Arabidopsis thaliana nucleotidyltransferases (At3g61690)

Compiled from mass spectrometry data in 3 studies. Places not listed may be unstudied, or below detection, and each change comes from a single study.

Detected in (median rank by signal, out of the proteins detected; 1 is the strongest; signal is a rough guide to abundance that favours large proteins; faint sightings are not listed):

- whole plant — rank 6500 of 10000 (1 study)

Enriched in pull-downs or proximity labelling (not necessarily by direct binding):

- PININ-TurboID vs TurboID-YFP control [streptavidin pull-downs from 10-day-old Arabidopsis thaliana seedlings]: 4.1x (n=3)
- RSB-TurboID pull-down vs YFP-TurboID control [streptavidin pull-downs from biotin-treated Arabidopsis thaliana seedlings expressing TurboID fusions]: 3.3x (n=3)